## Cpn1, Carboxypeptidase N catalytic chain, Mus musculus

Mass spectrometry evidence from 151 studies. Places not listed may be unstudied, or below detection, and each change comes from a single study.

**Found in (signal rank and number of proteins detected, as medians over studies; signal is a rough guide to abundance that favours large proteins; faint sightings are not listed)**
- ascites — rank 100 of 1500 (2 studies, 92 to 110)
- blood plasma — rank 78 of 440 (19 studies, middle half 73 to 84)
- synovial fluid — rank 180 of 2000 (1 study)
- efferent mesenteric lymph — rank 87 of 350 (1 study)
- afferent mesenteric lymph — rank 85 of 330 (1 study)
- blood serum — rank 92 of 350 (7 studies, 77 to 220)
- blood plasma (Mus musculus with Candida albicans) — rank 140 of 450 (1 study)
- cerebrospinal fluid — rank 580 of 1900 (4 studies, 360 to 720)
- reprogrammed hepatocytes — rank 1000 of 3800 (1 study)
- feces (microbial community with Mus musculus) — rank 490 of 750 (1 study)
- bronchoalveolar lavage fluid — rank 860 of 1900 (2 studies, 360 to 1400)
- pancreatic islets — rank 1600 of 5900 (5 studies, 1300 to 3400)
- adipose tissue — rank 1700 of 6500 (1 study)
- subcutaneous white adipose tissue — rank 2000 of 6100 (3 studies, 1900 to 2200)
- calvaria — rank 1800 of 4600 (1 study)
- subcutaneous adipose tissue — rank 2400 of 8700 (1 study)
- cardiomyocytes — rank 2100 of 5500 (1 study)
- gonadal adipose tissue — rank 2300 of 6400 (1 study)
- saliva — rank 1500 of 2700 (1 study)
- urine — rank 1300 of 2000 (1 study)
- MIN6 cells — rank 2800 of 8300 (1 study)
- visceral adipose tissue — rank 2500 of 6400 (2 studies, 2300 to 2800)
- heart — rank 2200 of 4700 (10 studies, middle half 1500 to 2800)
- sciatic nerve — rank 2700 of 7000 (3 studies, 2300 to 2800)
- brown adipose tissue — rank 2500 of 6000 (3 studies, 2500 to 2900)
- lung tumor — rank 2300 of 4400 (1 study)
- epididymal white adipose tissue — rank 2500 of 5500 (4 studies, 2000 to 3300)
- neuroblastoma tumor — rank 3100 of 8200 (2 studies, 1900 to 4300)
- right atrium — rank 2700 of 5500 (2 studies, 1900 to 3500)
- primary myoblasts — rank 2900 of 6000 (1 study)
- left atrium — rank 2800 of 5300 (2 studies, 2300 to 3300)
- liver — rank 3000 of 5700 (33 studies, middle half 2400 to 3500)
- thoracic aorta — rank 3600 of 7900 (1 study)
- right ventricle — rank 2900 of 5100 (1 study)
- heart left ventricle — rank 3000 of 5100 (2 studies, 2800 to 3100)
- mammary xenograft tumor (Homo sapiens with Mus musculus) — rank 3700 of 8100 (1 study)
- tendon — rank 2500 of 3600 (1 study)
- lung — rank 3300 of 5800 (9 studies, middle half 2200 to 3900)
- left ventricle — rank 3200 of 5100 (2 studies, 2900 to 3400)
- bone marrow — rank 3900 of 7600 (2 studies, 3200 to 4600)
- kidney glomerulus — rank 4300 of 8800 (1 study)
- pancreas — rank 4100 of 7400 (2 studies, 3400 to 4700)
- colon epithelial cells — rank 4200 of 7700 (1 study)
- glomerulus — rank 4100 of 7400 (2 studies, 4100 to 4200)
- kidney — rank 4000 of 6700 (8 studies, middle half 3000 to 4300)
- spleen — rank 4500 of 7600 (2 studies, 4300 to 4600)
- colon — rank 4500 of 7500 (1 study)
- pelvis — rank 4100 of 6100 (1 study)
- forearm bone — rank 4200 of 6400 (1 study)
- diaphragm — rank 4200 of 6100 (1 study)
- stomach — rank 4800 of 7700 (3 studies, 4100 to 5500)
- primary neurons — rank 5300 of 9200 (1 study)
- paw skin — rank 4800 of 6900 (2 studies, 4400 to 5100)

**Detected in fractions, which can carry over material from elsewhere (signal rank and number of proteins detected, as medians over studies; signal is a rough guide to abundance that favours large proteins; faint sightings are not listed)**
- reprogrammed hepatocytes, culture medium — rank 36 of 1700 (1 study)
- cultured cancer cell lines, extracellular vesicles — rank 58 of 1400 (1 study)
- blood serum, depleted of abundant proteins — rank 48 of 760 (4 studies, 10 to 82)
- brain endothelial cells, extracellular vesicles — rank 190 of 4900 (1 study)
- blood serum, glycoprotein enrichment — rank 67 of 600 (1 study)
- K7M2 cells, extracellular vesicles — rank 73 of 700 (1 study)
- B16-F10 cells, extracellular vesicles — rank 130 of 1300 (1 study)
- blood plasma, extracellular vesicles — rank 150 of 1700 (2 studies, 80 to 210)
- blood serum, HDL — rank 94 of 610 (1 study)
- MIN6 cells, extracellular vesicles — rank 310 of 1100 (1 study)
- 8661 pancreatic cancer cells, culture medium — rank 500 of 2600 (1 study)
- primary hepatocytes, culture medium — rank 560 of 2900 (1 study)

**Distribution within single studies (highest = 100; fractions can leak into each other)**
- right atrium 100, left atrium 72, left ventricle 32, right ventricle 31
- subcutaneous white adipose tissue 100, lung 85, gonadal adipose tissue 75, liver 73, down to brain 12
- sciatic nerve 100, paw skin 41, dorsal root ganglion 30

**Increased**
- TLR9 ligand added vs none, in wild-type B cells stimulated with anti-IgM and anti-CD40 [splenic CD23+ B cells from mice, purified and stimulated in vitro]: 1.6-fold (n=4)
- TLR9 ligand added vs none, in Rock1 knockout B cells stimulated with anti-IgM and anti-CD40 [splenic CD23+ B cells from mice, purified and stimulated in vitro]: 1.5-fold (n=4)
- adenine-induced chronic kidney disease vs control diet, both vehicle-treated [tibial bone marrow of adult male C57BL/6JCrl mice]: 1.6-fold (n=5)
- oxaliplatin (50 uM, 48 h) vs vehicle [cultured dorsal root ganglion explants of adult wild-type mice]: 1.7-fold (n=4)
- unilateral ureteral obstruction vs sham operation [kidney of adult mice]: 1.7-fold (n=5)
- NPLC0393 vs no NPLC0393, both with CCl4 [liver of male C57BL/6 mice]: 1.4-fold (n=3)
- bleomycin (21 days) vs PBS, in wild type [lung of adult C57BL/6J mice]: 1.4-fold (n=3)
- cerulein-induced acute pancreatitis vs sham [pancreas of mice]: 1.6-fold (n=6)
- old (20 months) vs young (3 months) [right ventricle of male C57BL/6J mice]: 1.7-fold (n=5)
- Tmem232 knockout vs wild type [sperm from the cauda epididymis of 8-week-old male mice]: 2-fold (n=3)
- corneal abrasion (18 h) vs basal, in Pax6+/- mutant mice [tears of adult female mice]: quantified only in Female mutant abraded (n=5)

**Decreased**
- Candida albicans infection vs naive, in wild-type mice [blood plasma of C57BL/6J wild-type mice]: 1.9-fold (n=6)
- yeast infection (72 h) vs naive, in wild-type mice [blood plasma of 8-week-old C57BL/6J wild-type mice]: 1.9-fold (n=6)
- 5 days after Trypanosoma brucei brucei infection vs before infection, in control Black mice [blood plasma of C57BL/6 (Black) mice]: 3.1-fold (n=4)
- 5 days after Trypanosoma brucei brucei infection vs before infection, in haptoglobin-knockout mice [blood plasma of haptoglobin-knockout mice]: 2.2-fold (n=4)
- 12 days after Trypanosoma brucei brucei infection vs before infection, in control Black mice [blood plasma of C57BL/6 (Black) mice]: 2.7-fold (n=3)
- 12 days after Trypanosoma brucei brucei infection vs before infection, in haptoglobin-knockout mice [blood plasma of haptoglobin-knockout mice]: 2.1-fold (n=3)
- malaria-associated ARDS at 7 days post-infection vs uninfected control [serum of adult male DBA/2 mice]: 2.7-fold (n=4)
- malaria-associated ARDS at 9 days post-infection vs uninfected control [serum of adult male DBA/2 mice]: 2.9-fold (n=4)
- malaria-associated ARDS at 7 days post-infection vs uninfected control [DTT/ACN-treated serum of adult male DBA/2 mice]: 9.2-fold (n=4)
- malaria-associated ARDS at 9 days post-infection vs uninfected control [DTT/ACN-treated serum of adult male DBA/2 mice]: 3.5-fold (n=4); this study has 2 more such comparisons
- Coxiella burnetii infection vs uninfected [extracellular vesicles from J774 mouse macrophage cultures]: 2-fold
- Adh5 knockout vs wild type, both bleomycin-treated [lung of adult C57BL/6J mice]: 1.3-fold (n=3)
- BB94 vs DMSO [conditioned medium of cultured pancreatic cancer cells derived from KPCP mouse tumors]: 3.6-fold (n=3)

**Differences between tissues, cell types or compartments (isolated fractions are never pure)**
- left atrium vs left ventricle [heart tissue of mice]: 2-fold higher (n=3)
- right atrium vs right ventricle [heart tissue of mice]: 3.2-fold higher (n=3)
- exosomes vs parental cell lysate [Mus musculus T-cell blasts]: quantified only in CD8 exosomes (n=3)